Salsolinol

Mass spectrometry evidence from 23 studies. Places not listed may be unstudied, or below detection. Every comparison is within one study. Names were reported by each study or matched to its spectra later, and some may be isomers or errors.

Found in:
• feces (Homo sapiens)	4 studies
• blood plasma (Homo sapiens)	2 studies
• urine (Homo sapiens)	2 studies
• blood serum (Homo sapiens)	2 studies
• liver (Mus musculus)	2 studies
• feces (microbial community with Homo sapiens)	2 studies
• saliva (Homo sapiens)	1 study
• amniotic fluid (Homo sapiens)	1 study
• cerebrospinal fluid (Mus musculus)	1 study
• lung (Mus musculus)	1 study
• hypothalamus neurons (Mus musculus)	1 study
• feces (Mus musculus)	1 study
• CD8+ T cells (Mus musculus)	1 study
• adrenal gland (Rattus norvegicus)	1 study
• dental plaque (microbial community with Homo sapiens)	1 study

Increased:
• age 24 months vs birth, in feces of infants and young children: 16× (n=40)
• specific pathogen free microbiota vs germ-free, in feces of adult male C57BL/6 mice: 1.5× (n=6)

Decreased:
• G6pd knockout vs G6pd control, in activated splenic naive CD8+ T cells from male C57BL/6J mice, cultured with anti-CD3, anti-CD28 and IL-2 for 24 h: 6.4× (n=3)
• Pgd knockout vs Pgd flox/flox control, in activated splenic CD8+ T cells from mice, cultured 24 h with anti-CD3, anti-CD28 and IL-2: 1.6× (n=3)
• age 2 months vs birth, in feces of infants and young children: 6.1× (n=40)